## PEX6 – Peroxisomal ATPase PEX6, Arabidopsis thaliana

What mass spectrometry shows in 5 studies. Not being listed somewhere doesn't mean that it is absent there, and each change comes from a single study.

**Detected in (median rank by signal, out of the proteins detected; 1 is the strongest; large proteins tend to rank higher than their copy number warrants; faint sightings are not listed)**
seedling  rank 3000 of 6300 (2 studies, 1800 to 4200)
whole plant  rank 5200 of 8300 (2 studies, 3700 to 6800)

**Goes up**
seeds of Arabidopsis thaliana accession Col-0; imbibed (48 h) vs after-ripened seeds, monosomal fraction: 3.1-fold (n=3)
seeds of Arabidopsis thaliana accession Col-0; imbibed (48 h) vs freshly harvested seeds, polysomal fraction: 4-fold (n=3)

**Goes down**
seeds of Arabidopsis thaliana accession Cvi-0 vs seeds of Arabidopsis thaliana accession Col-0; Cvi-0 vs Col-0, imbibed seeds, monosomal fraction: 5.2-fold (n=3)
seeds of Arabidopsis thaliana accession Cvi-0 vs seeds of Arabidopsis thaliana accession Col-0; Cvi-0 vs Col-0, imbibed seeds, polysomal fraction: 5.5-fold (n=3)